Lens proteome of 3-month-old mice lacking betaB3-crystallin compared with wild type

Whole lenses from 3-month-old mice with a CRISPR/Cas9 deletion of the Crybb3 promoter were compared with those of wild-type C57BL/6 mice. The deletion silences betaB3-crystallin, one of the beta-crystallins that fill lens fibre cells, and human CRYBB3 mutations are a cause of cataract.

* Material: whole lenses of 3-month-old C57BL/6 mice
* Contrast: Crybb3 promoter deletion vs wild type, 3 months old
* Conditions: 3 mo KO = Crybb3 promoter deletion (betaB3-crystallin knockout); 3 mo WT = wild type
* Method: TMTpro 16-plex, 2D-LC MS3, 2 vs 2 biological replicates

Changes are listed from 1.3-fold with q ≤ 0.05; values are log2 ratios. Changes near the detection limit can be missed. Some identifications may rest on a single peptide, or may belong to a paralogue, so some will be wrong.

Of 2731 proteins tested, 1 was higher and 5 lower in “3 mo KO” than in “3 mo WT”.

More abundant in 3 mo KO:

| Gene name | Log2 ratio | Consistent replicates |
| --- | --- | --- |
| Prdx6 | +0.6 | 2/2 |

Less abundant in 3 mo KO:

| Symbol | Log2 ratio | Consistent replicates |
| --- | --- | --- |
| Crybb3 | -5.8 | 2/2 |
| Lsm7 | -1.5 | 2/2 |
| Smarcc1 | -1.2 | 2/2 |
| Pdcd10 | -1.1 | 2/2 |
| Bzw1 | -0.7 | 2/2 |

BetaB3-crystallin is nearly eliminated, while a handful of other proteins shift. These include lower levels of the BAF chromatin-remodelling subunit SMARCC1 and the splicing-associated Sm-like protein LSm7, and a modest rise in peroxiredoxin-6.